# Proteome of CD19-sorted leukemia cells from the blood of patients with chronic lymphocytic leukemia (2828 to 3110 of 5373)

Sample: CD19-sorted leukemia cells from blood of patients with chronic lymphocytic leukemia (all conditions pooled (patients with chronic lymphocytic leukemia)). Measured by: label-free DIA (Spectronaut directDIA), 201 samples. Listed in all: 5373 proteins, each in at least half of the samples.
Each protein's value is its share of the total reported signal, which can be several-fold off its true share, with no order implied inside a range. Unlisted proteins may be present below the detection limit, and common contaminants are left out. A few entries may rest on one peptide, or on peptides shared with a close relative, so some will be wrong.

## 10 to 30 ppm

| symbol | protein |
| --- | --- |
| AARSD1 | Alanyl-tRNA editing protein Aarsd1 |
| ABHD11 | sn-1-specific diacylglycerol lipase ABHD11 |
| AC207582.2 |  |
| ACD | Adrenocortical dysplasia protein homolog |
| ACOT8 | Acyl-coenzyme A thioesterase 8 |
| ACOX1 | Peroxisomal acyl-coenzyme A oxidase 1 |
| ACOX3 | Peroxisomal acyl-coenzyme A oxidase 3 |
| ACYP1 | Acylphosphatase-1 |
| ADA2 | Adenosine deaminase 2 |
| AGA | N(4)-(beta-N-acetylglucosaminyl)-L-asparaginase |
| AGFG2 | Arf-GAP domain and FG repeat-containing protein 2 |
| AKAP8 | A-kinase anchor protein 8 |
| AP2A2 | AP-2 complex subunit alpha-2 |
| APOA1 | Apolipoprotein A-I |
| ARFGAP1 | ADP-ribosylation factor GTPase-activating protein 1 |
| ARFGEF2 | Brefeldin A-inhibited guanine nucleotide-exchange protein 2 |
| ARID4B | AT-rich interactive domain-containing protein 4B |
| ARMC10 | Armadillo repeat-containing protein 10 |
| ARMT1 | Damage-control phosphatase ARMT1 |
| ATP2B1 | Plasma membrane calcium-transporting ATPase 1 |
| ATP2B4 | Plasma membrane calcium-transporting ATPase 4 |
| ATP6V1C1 | V-type proton ATPase subunit C 1 |
| ATP6V1D | V-type proton ATPase subunit D |
| ATPAF2 | ATP synthase mitochondrial F1 complex assembly factor 2 |
| BCL2L11 | Bcl-2-like protein 11 |
| BMS1 | Ribosome biogenesis protein BMS1 homolog |
| BRD2 | Bromodomain-containing protein 2 |
| BYSL | Bystin |
| C8orf82 | UPF0598 protein C8orf82 |
| CAMK2G | Calcium/calmodulin-dependent protein kinase type II subunit gamma |
| CARMIL2 | Capping protein, Arp2/3 and myosin-I linker protein 2 |
| CBLL1 | E3 ubiquitin-protein ligase Hakai |
| CCDC50 | Coiled-coil domain-containing protein 50 |
| CD19 | B-lymphocyte antigen CD19 |
| CD46 | Membrane cofactor protein |
| CES1 | Liver carboxylesterase 1 |
| CHCHD4 | Mitochondrial intermembrane space import and assembly protein 40 |
| CHP1 | Calcineurin B homologous protein 1 |
| CIAO2B | Cytosolic iron-sulfur assembly component 2B |
| CIC | Protein capicua homolog |
| CLPB | Mitochondrial disaggregase |
| CLPTM1L | Lipid scramblase CLPTM1L |
| CMC1 | COX assembly mitochondrial protein homolog |
| COA4 | Cytochrome c oxidase assembly factor 4 homolog, mitochondrial |
| COLGALT1 | Procollagen galactosyltransferase 1 |
| COPS5 | COP9 signalosome complex subunit 5 |
| CRBN | Protein cereblon |
| CRTC1 | CREB-regulated transcription coactivator 1 |
| CTDP1 | RNA polymerase II subunit A C-terminal domain phosphatase |
| CUL2 | Cullin-2 |
| CYB561D2 | Transmembrane reductase CYB561D2 |
| DCTN4 | Dynactin subunit 4 |
| DENND1B | DENN domain-containing protein 1B |
| DHODH | Dihydroorotate dehydrogenase (quinone), mitochondrial |
| DHX16 | Pre-mRNA-splicing factor ATP-dependent RNA helicase DHX16 |
| DHX30 | ATP-dependent RNA helicase DHX30 |
| DNAJC11 | DnaJ homolog subfamily C member 11 |
| DNAJC2 | DnaJ homolog subfamily C member 2 |
| DNASE2 | Deoxyribonuclease-2-alpha |
| DNLZ | DNL-type zinc finger protein |
| DPY19L1 | Protein C-mannosyl-transferase DPY19L1 |
| DSTN | Destrin |
| EFL1 | Elongation factor-like GTPase 1 |
| EHMT1 | Histone-lysine N-methyltransferase EHMT1 |
| EIF1B | Eukaryotic translation initiation factor 1b |
| EIF4EBP1 | Eukaryotic translation initiation factor 4E-binding protein 1 |
| ELMO2 | Engulfment and cell motility protein 2 |
| ELP5 | Elongator complex protein 5 |
| EMC3 | ER membrane protein complex subunit 3 |
| EPX | Eosinophil peroxidase |
| ERCC2 | General transcription and DNA repair factor IIH helicase subunit XPD |
| EXOC2 | Exocyst complex component 2 |
| FAF2 | FAS-associated factor 2 |
| FAM120B | Constitutive coactivator of peroxisome proliferator-activated receptor gamma |
| FCGR2B | Low affinity immunoglobulin gamma Fc region receptor II-b |
| FN3KRP | Ketosamine-3-kinase |
| FNBP4 | Formin-binding protein 4 |
| FOXK1 | Forkhead box protein K1 |
| FTO | Alpha-ketoglutarate-dependent dioxygenase FTO |
| FYTTD1 | UAP56-interacting factor |
| GAA | Lysosomal alpha-glucosidase |
| GADD45GIP1 | Large ribosomal subunit protein mL64 |
| GALNTL5 | Inactive polypeptide N-acetylgalactosaminyltransferase-like protein 5 |
| GATB | Glutamyl-tRNA(Gln) amidotransferase subunit B, mitochondrial |
| GET4 | Golgi to ER traffic protein 4 homolog |
| GHDC | GH3 domain-containing protein |
| GMEB1 | Glucocorticoid modulatory element-binding protein 1 |
| GMPPA | Mannose-1-phosphate guanylyltransferase regulatory subunit alpha |
| GNAO1 | Guanine nucleotide-binding protein G(o) subunit alpha |
| GRK6 | G protein-coupled receptor kinase 6 |
| GTF2F1 | General transcription factor IIF subunit 1 |
| GTPBP6 | Putative GTP-binding protein 6 |
| GYS1 | Glycogen [starch] synthase, muscle |
| HDAC2 | Histone deacetylase 2 |
| HDAC3 | Histone deacetylase 3 |
| HEATR5B | HEAT repeat-containing protein 5B |
| HERC4 | Probable E3 ubiquitin-protein ligase HERC4 |
| HEXIM1 | Protein HEXIM1 |
| HMGN1 | Non-histone chromosomal protein HMG-14 |
| HS1BP3 | HCLS1-binding protein 3 |
| HSF1 | Heat shock factor protein 1 |
| HYPK | Huntingtin-interacting protein K |
| ILK | Scaffold protein ILK |
| INTS11 | Integrator complex subunit 11 |
| INTS13 | Integrator complex subunit 13 |
| INTS4 | Integrator complex subunit 4 |
| IPO9 | Importin-9 |
| IQGAP2 | Ras GTPase-activating-like protein IQGAP2 |
| IRF4 | Interferon regulatory factor 4 |
| ITGA2B | Integrin alpha-IIb |
| ITIH4 | Inter-alpha-trypsin inhibitor heavy chain H4 |
| ITPRIP | Inositol 1,4,5-trisphosphate receptor-interacting protein |
| JADE2 | E3 ubiquitin-protein ligase Jade-2 |
| KLHL14 | Kelch-like protein 14 |
| LACTB2 | Endoribonuclease LACTB2 |
| LARP1 | La-related protein 1 |
| LARP7 | La-related protein 7 |
| LCP2 | Lymphocyte cytosolic protein 2 |
| LEO1 | RNA polymerase-associated protein LEO1 |
| LMF2 | Lipase maturation factor 2 |
| LRRC40 | Leucine-rich repeat-containing protein 40 |
| LSS | Lanosterol synthase |
| MAN2B1 | Lysosomal alpha-mannosidase |
| MAP2 | Microtubule-associated protein 2 |
| MAP4K2 | Mitogen-activated protein kinase kinase kinase kinase 2 |
| MAPK14 | Mitogen-activated protein kinase 14 |
| MCEE | Methylmalonyl-CoA epimerase, mitochondrial |
| MED15 | Mediator of RNA polymerase II transcription subunit 15 |
| METTL16 | RNA N(6)-adenosine-methyltransferase METTL16 |
| MFAP1 | Microfibrillar-associated protein 1 |
| MGAT1 | Alpha-1,3-mannosyl-glycoprotein 2-beta-N-acetylglucosaminyltransferase |
| MIA2 | Melanoma inhibitory activity protein 2 |
| MORF4L1 | Mortality factor 4-like protein 1 |
| MPHOSPH8 | M-phase phosphoprotein 8 |
| MRPL14 | Large ribosomal subunit protein uL14m |
| MRPL19 | Large ribosomal subunit protein bL19m |
| MRPL20 | Large ribosomal subunit protein bL20m |
| MRPL3 | Large ribosomal subunit protein uL3m |
| MRPL44 | Large ribosomal subunit protein mL44 |
| MRPL48 | Large ribosomal subunit protein mL48 |
| MRPS11 | Small ribosomal subunit protein uS11m |
| MRPS31 | Small ribosomal subunit protein mS31 |
| MRPS9 | Small ribosomal subunit protein uS9m |
| MT-CYB | Cytochrome b |
| MTA1 | Metastasis-associated protein MTA1 |
| MTFR1L | Mitochondrial fission regulator 1-like |
| NAA10 | N-alpha-acetyltransferase 10 |
| NAA50 | N-alpha-acetyltransferase 50 |
| NAAA | N-acylethanolamine-hydrolyzing acid amidase |
| NADK2 | NAD kinase 2, mitochondrial |
| NADSYN1 | Glutamine-dependent NAD(+) synthetase |
| NBAS | NBAS subunit of NRZ tethering complex |
| NDUFB2 | NADH dehydrogenase [ubiquinone] 1 beta subcomplex subunit 2, mitochondrial |
| NOC2L | Nucleolar complex protein 2 homolog |
| NOL11 | Nucleolar protein 11 |
| NOL7 | U3 small nucleolar RNA-associated protein NOL7 |
| NOP16 | Nucleolar protein 16 |
| NSMCE1 | Non-structural maintenance of chromosomes element 1 homolog |
| NSMCE3 | Non-structural maintenance of chromosomes element 3 homolog |
| NT5C3A | Cytosolic 5'-nucleotidase 3A |
| NUB1 | NEDD8 ultimate buster 1 |
| NUDCD1 | NudC domain-containing protein 1 |
| OAS1 | 2'-5'-oligoadenylate synthase 1 |
| OXSM | 3-oxoacyl-[acyl-carrier-protein] synthase, mitochondrial |
| PAK1IP1 | p21-activated protein kinase-interacting protein 1 |
| PAXBP1 | PAX3- and PAX7-binding protein 1 |
| PBRM1 | Protein polybromo-1 |
| PEA15 | Astrocytic phosphoprotein PEA-15 |
| PEX19 | Peroxisomal biogenesis factor 19 |
| PHF10 | PHD finger protein 10 |
| PI4K2A | Phosphatidylinositol 4-kinase type 2-alpha |
| PLCB3 | 1-phosphatidylinositol 4,5-bisphosphate phosphodiesterase beta-3 |
| PLEKHO2 | Pleckstrin homology domain-containing family O member 2 |
| POFUT1 | GDP-fucose protein O-fucosyltransferase 1 |
| POGLUT1 | Protein O-glucosyltransferase 1 |
| POLR1C | DNA-directed RNA polymerases I and III subunit RPAC1 |
| POLR2H | DNA-directed RNA polymerases I, II, and III subunit RPABC3 |
| POU2F2 | POU domain, class 2, transcription factor 2 |
| PPM1A | Protein phosphatase 1A |
| PPP1R21 | Protein phosphatase 1 regulatory subunit 21 |
| PRKAB1 | 5'-AMP-activated protein kinase subunit beta-1 |
| PRPF39 | Pre-mRNA-processing factor 39 |
| PRPS1 | Ribose-phosphate pyrophosphokinase 1 |
| PRRC2A | Protein PRRC2A |
| PSMB7 | Proteasome subunit beta type-7 |
| PTPN2 | Tyrosine-protein phosphatase non-receptor type 2 |
| PTPRE | Receptor-type tyrosine-protein phosphatase epsilon |
| QTRT1 | Queuine tRNA-ribosyltransferase catalytic subunit 1 |
| RAB30 | Ras-related protein Rab-30 |
| RABGEF1 | Rab5 GDP/GTP exchange factor |
| RASA1 | Ras GTPase-activating protein 1 |
| RBM12B | RNA-binding protein 12B |
| REXO2 | Oligoribonuclease, mitochondrial |
| RFX1 | MHC class II regulatory factor RFX1 |
| RGS19 | Regulator of G-protein signaling 19 |
| RHOT1 | Mitochondrial Rho GTPase 1 |
| RIC8A | Chaperone Ric-8A |
| RIN3 | Ras and Rab interactor 3 |
| RNF2 | E3 ubiquitin-protein ligase RING2 |
| RNF20 | E3 ubiquitin-protein ligase BRE1A |
| RPAP3 | RNA polymerase II-associated protein 3 |
| RPRD1A | Regulation of nuclear pre-mRNA domain-containing protein 1A |
| RPS19BP1 | Active regulator of SIRT1 |
| RRP12 | RRP12-like protein |
| RRP1B | Ribosomal RNA processing protein 1 homolog B |
| SAMD9 | Sterile alpha motif domain-containing protein 9 |
| SAP30L | Histone deacetylase complex subunit SAP30L |
| SBDS | Ribosome maturation protein SBDS |
| SCRN2 | Secernin-2 |
| SCYL1 | N-terminal kinase-like protein |
| SDHD | Succinate dehydrogenase [ubiquinone] cytochrome b small subunit, mitochondrial |
| SEC23B | Protein transport protein Sec23B |
| SENP3 | Sentrin-specific protease 3 |
| SEPTIN11 | Septin-11 |
| SIGMAR1 | Sigma non-opioid intracellular receptor 1 |
| SIPA1 | Signal-induced proliferation-associated protein 1 |
| SIRT3 | NAD-dependent protein deacetylase sirtuin-3, mitochondrial |
| SKIV2L | Ski2 like RNA helicase |
| SLC25A22 | Mitochondrial glutamate carrier 1 |
| SLC30A9 | Proton-coupled zinc antiporter SLC30A9, mitochondrial |
| SLFN5 | Schlafen family member 5 |
| SMC5 | Structural maintenance of chromosomes protein 5 |
| SPAG9 | C-Jun-amino-terminal kinase-interacting protein 4 |
| SPEN | Msx2-interacting protein |
| SPTA1 | Spectrin alpha chain, erythrocytic 1 |
| SPTB | Spectrin beta chain, erythrocytic |
| SSU72 | RNA polymerase II subunit A C-terminal domain phosphatase SSU72 |
| STAT5B | Signal transducer and activator of transcription 5B |
| STRN3 | Striatin-3 |
| SYNE2 | Nesprin-2 |
| SYNJ2BP | Synaptojanin-2-binding protein |
| SYTL1 | Synaptotagmin-like protein 1 |
| TACC1 | Transforming acidic coiled-coil-containing protein 1 |
| TAF6 | Transcription initiation factor TFIID subunit 6 |
| TATDN3 | Deoxyribonuclease TATDN3 |
| TBC1D1 | TBC1 domain family member 1 |
| TCIRG1 | V-type proton ATPase 116 kDa subunit a 3 |
| TEX10 | Testis-expressed protein 10 |
| TLE3 | Transducin-like enhancer protein 3 |
| TLE5 | TLE family member 5 |
| TMEM179B | Transmembrane protein 179B |
| TMEM209 | Transmembrane protein 209 |
| TMEM263 | Transmembrane protein 263 |
| TOR1A | Torsin-1A |
| TOR4A | Torsin-4A |
| TREX1 | Three-prime repair exonuclease 1 |
| TRUB1 | Pseudouridylate synthase TRUB1 |
| TSC22D4 | TSC22 domain family protein 4 |
| TUBAL3 | Tubulin alpha chain-like 3 |
| TXNL4A | Thioredoxin-like protein 4A |
| TXNRD1 | Thioredoxin reductase 1, cytoplasmic |
| UBQLN2 | Ubiquilin-2 |
| UBXN6 | UBX domain-containing protein 6 |
| UQCR11 | Cytochrome b-c1 complex subunit 10 |
| UTP14A | U3 small nucleolar RNA-associated protein 14 homolog A |
| UTP4 | U3 small nucleolar RNA-associated protein 4 homolog |
| VAC14 | Protein VAC14 homolog |
| VARS2 | Valine--tRNA ligase, mitochondrial |
| VAV2 | Guanine nucleotide exchange factor VAV2 |
| VPS16 | Vacuolar protein sorting-associated protein 16 homolog |
| VPS39 | Vam6/Vps39-like protein |
| VPS45 | Vacuolar protein sorting-associated protein 45 |
| VPS72 | Vacuolar protein sorting-associated protein 72 homolog |
| VTI1B | Vesicle transport through interaction with t-SNAREs homolog 1B |
| WAC | WW domain-containing adapter protein with coiled-coil |
| WASHC1 | WASH complex subunit 1 |
| WDFY1 | WD repeat and FYVE domain-containing protein 1 |
| WDR4 | tRNA (guanine-N(7)-)-methyltransferase non-catalytic subunit WDR4 |
| WDR5B | WD repeat-containing protein 5B |
| WDR89 | WD repeat-containing protein 89 |
| WRNIP1 | ATPase WRNIP1 |
| XPA | DNA repair protein complementing XP-A cells |
| XPO4 | Exportin-4 |
| XPO5 | Exportin-5 |
| YIPF5 | Protein YIPF5 |
| YTHDF2 | YTH domain-containing family protein 2 |
| ZC3H13 | Zinc finger CCCH domain-containing protein 13 |
| ZC3H14 | Zinc finger CCCH domain-containing protein 14 |
| ZCCHC17 | Zinc finger CCHC domain-containing protein 17 |
| ZMYM3 | Zinc finger MYM-type protein 3 |
| ZNF638 | Zinc finger protein 638 |
| ZNF800 | Zinc finger protein 800 |
| ZYX | Zyxin |